# ora-1 – Onchocerca Related Antigen family, Caenorhabditis elegans

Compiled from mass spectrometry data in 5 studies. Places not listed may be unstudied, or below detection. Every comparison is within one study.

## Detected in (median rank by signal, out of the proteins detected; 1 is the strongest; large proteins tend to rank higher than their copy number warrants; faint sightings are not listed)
- young adult  #1900 of 4900 (1 study)
- whole organism  #2300 of 4200 (2 studies, 1200 to 3400)

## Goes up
- single whole adult Caenorhabditis elegans worms | adult day 10 vs adult day 5 | 2.6-fold (n=10)
- whole Caenorhabditis elegans worms | ufd-3 mutant vs wild type | 4.1-fold (n=3)